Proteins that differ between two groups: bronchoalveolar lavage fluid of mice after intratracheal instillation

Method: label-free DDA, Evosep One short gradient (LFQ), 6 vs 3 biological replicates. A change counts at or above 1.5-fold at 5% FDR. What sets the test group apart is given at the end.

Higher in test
gene	accession	name	fold change	consistent replicates
H2bc4/H2bc18/H2bc9/…	Q6ZWY9	Histone H2B type 1-C/E/G	21-fold	6/6
Fgb	Q8K0E8	Fibrinogen beta chain	18-fold	6/6
Ltf	P08071	Lactotransferrin	16-fold	6/6
Pzp	Q61838	Pregnancy zone protein	12-fold	6/6
Serping1	P97290	Plasma protease C1 inhibitor	12-fold	6/6
H4c1	P62806	Histone H4	11-fold	6/6
Hist1h2ap/Hist1h2ao/Hist1h2an/…	C0HKE9	Histone H2A type 1-P	10-fold	6/6
Itih4	A6X935	Inter alpha-trypsin inhibitor, heavy chain 4	9.9-fold	6/6
Crip2	Q9DCT8	Cysteine-rich protein 2	9.6-fold	3/3
Arhgdib	Q61599	Rho GDP-dissociation inhibitor 2	8-fold	6/6
Lcn2	P11672	Neutrophil gelatinase-associated lipocalin	6.7-fold	6/6
Fn1	P11276	Fibronectin	5.4-fold	6/6
Retnla	Q9EP95	Resistin-like alpha	5.3-fold	6/6
S100a9	P31725	Protein S100-A9	4.9-fold	6/6
Cd14	P10810	Monocyte differentiation antigen CD14	4.7-fold	6/6
Fga	E9PV24	Fibrinogen alpha chain	4.6-fold	6/6
Mug1	P28665	Murinoglobulin-1	4.6-fold	6/6
Cap1	P40124	Adenylyl cyclase-associated protein 1	4.5-fold	6/6
Cfh	P06909	Complement factor H	4-fold	6/6
Myh9	Q8VDD5	Myosin-9	3.3-fold	6/6
Fgg	Q8VCM7	Fibrinogen gamma chain	3.3-fold	6/6
Serpina3n	Q91WP6	Serine protease inhibitor A3N	2.9-fold	6/6
Ctsc	P97821	Dipeptidyl peptidase 1	2.9-fold	6/6
Pigr	O70570	Polymeric immunoglobulin receptor	2.8-fold	6/6
C4b	P01029	Complement C4-B	2.4-fold	6/6
C3	P01027	Complement C3	2.2-fold	6/6
Apoh	Q01339	Beta-2-glycoprotein 1	2.1-fold	6/6
Clu	Q06890	Clusterin	2-fold	6/6
Gc	P21614	Vitamin D-binding protein	2-fold	6/6
Actg1	P63260	Actin, cytoplasmic 2	2-fold	6/6
Acta1/Actc1/Actg2/…	P68134	Actin, alpha skeletal muscle	2-fold	6/6
Lrg1	Q91XL1	Leucine-rich HEV glycoprotein	1.9-fold	6/6
Sftpd	P50404	Pulmonary surfactant-associated protein D	1.6-fold	6/6

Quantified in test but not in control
gene name	accession	name	replicates detected
Vim	P20152	Vimentin	6/6
H3c2/H3-3a/H3c1/…	P84228	Histone H3.2	6/6
S100a8	P27005	Protein S100-A8	5/6
Lmna	P48678	Prelamin-A/C	5/6
Tgfbi	P82198	Transforming growth factor-beta-induced protein ig-h3	5/6
Coro1a	O89053	Coronin-1A	6/6
Apoa2	P09813	Apolipoprotein A-II	6/6
Mpo	P11247	Myeloperoxidase	5/6
H2-Q10	P01898	H-2 class I histocompatibility antigen, Q10 alpha chain	6/6

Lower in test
gene name	accession	protein name	fold change	consistent replicates
Gstm1	P10649	Glutathione S-transferase Mu 1	88-fold	4/4
Aldh1a7	O35945	Aldehyde dehydrogenase, cytosolic 1	28-fold	3/3
Cbr2	P08074	Carbonyl reductase [NADPH] 2	13-fold	6/6
Gsta3	P30115	Glutathione S-transferase A3	8.3-fold	5/5
Alcam	Q61490	CD166 antigen	7.3-fold	4/4
Aox3	G3X982	Aldehyde oxidase 3	4.6-fold	2/2
Adh7	Q64437	All-trans-retinol dehydrogenase [NAD(+)] ADH7	4.5-fold	3/3
Sult1d1	Q3UZZ6	Sulfotransferase 1 family member D1	4.5-fold	4/4
Aldh3a1	P47739	Aldehyde dehydrogenase, dimeric NADP-preferring	4.3-fold	3/3
Hnrnpa3	Q8BG05	Heterogeneous nuclear ribonucleoprotein A3	3.9-fold	2/2
Idh1	O88844	Isocitrate dehydrogenase [NADP] cytoplasmic	3.7-fold	6/6
Ldhb	P16125	L-lactate dehydrogenase B chain	3.6-fold	6/6
Aldh1a1	P24549	Aldehyde dehydrogenase 1A1	3.3-fold	6/6
Lyz2	P08905	Lysozyme C-2	2.9-fold	6/6
Gsto1	O09131	Glutathione S-transferase omega-1	2.8-fold	6/6
Lyz1	P17897	Lysozyme C-1	2.8-fold	5/5
Hba	P01942	Hemoglobin subunit alpha	2.7-fold	6/6
Sftpa1	P35242	Pulmonary surfactant-associated protein A	2.6-fold	6/6
Selenbp1/Selenbp2	P17563	Methanethiol oxidase	2.4-fold	6/6
Hbb-b1	P02088	Hemoglobin subunit beta-1	2.3-fold	6/6
Gpx1	P11352	Glutathione peroxidase 1	2.2-fold	5/5
Wfdc2	Q9DAU7	WAP four-disulfide core domain protein 2	2.2-fold	6/6
Scgb1a1	Q06318	Uteroglobin	2-fold	6/6
Sftpb	P50405	Pulmonary surfactant-associated protein B	2-fold	6/6
Chia	Q91XA9	Acidic mammalian chitinase	1.9-fold	6/6
Gapdh	P16858	Glyceraldehyde-3-phosphate dehydrogenase	1.9-fold	6/6
Chil3	O35744	Chitinase-like protein 3	1.9-fold	6/6
C5	P06684	Complement C5	1.7-fold	6/6

The comparison: carbon black (162 µg, day 1) vs vehicle control. Mice received a single intratracheal instillation of carbon black nanoparticles at a high dose, or vehicle alone, and bronchoalveolar lavage fluid was collected one day later. Carbon black is a widely used reference particle that provokes acute neutrophilic lung inflammation.

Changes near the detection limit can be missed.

Histones, myeloperoxidase, S100-A8/A9, lactotransferrin and lipocalin-2 rise or appear only after carbon black, pointing to neutrophil recruitment and possibly extracellular trap release. Fibrinogen chains, complement C3, C4-B and factor H, and plasma protease inhibitors also increase, consistent with plasma leakage into the airspaces. Epithelial enzymes such as glutathione S-transferases and aldehyde dehydrogenases are lower, which may partly reflect dilution by the influx of plasma and immune-cell proteins rather than reduced production.